## Mitochondrial ATP synthase D chain-related protein (At2g38580) in Arabidopsis thaliana

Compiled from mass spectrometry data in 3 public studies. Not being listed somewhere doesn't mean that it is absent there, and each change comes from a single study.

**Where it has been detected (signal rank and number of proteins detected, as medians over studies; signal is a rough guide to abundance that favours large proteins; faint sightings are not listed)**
- seedling [no. 3700 of 5900 (2 studies, 2900 to 4400)]
- whole plant [no. 5100 of 10000 (1 study)]

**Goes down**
- 48 h white light vs 0 h (etiolated) — whole seedlings of Arabidopsis thaliana Col-0 grown 3 days in the dark — 3.1x (n=3)
- 72 h white light vs 0 h (etiolated) — whole seedlings of Arabidopsis thaliana Col-0 grown 3 days in the dark — 2.2x (n=3)
- 96 h white light vs 0 h (etiolated) — whole seedlings of Arabidopsis thaliana Col-0 grown 3 days in the dark — 2.3x (n=3)